== Danio rerio smfn, Oligoribonuclease, mitochondrial [F1QNX9] ==

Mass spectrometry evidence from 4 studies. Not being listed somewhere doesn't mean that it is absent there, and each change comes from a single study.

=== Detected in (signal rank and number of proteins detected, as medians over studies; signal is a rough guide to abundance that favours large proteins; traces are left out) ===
• PAC2 cells | no. 1700 of 6400 (1 study)
• gastrointestinal tract | no. 1100 of 1700 (1 study)
• embryo | no. 1800 of 3800 (1 study)
• ventricle | no. 2900 of 5000 (1 study)
• atrium | no. 3300 of 5300 (1 study)

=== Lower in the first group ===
• day 28 (late stationary phase) vs day 4 (early exponential phase) — zebrafish PAC2 embryonic cell line cultured cells — 1.7-fold (n=3)
• day 18 (early stationary phase) vs day 7 (mid-exponential phase) — zebrafish PAC2 embryonic cell line cultured cells — 2.4-fold (n=3)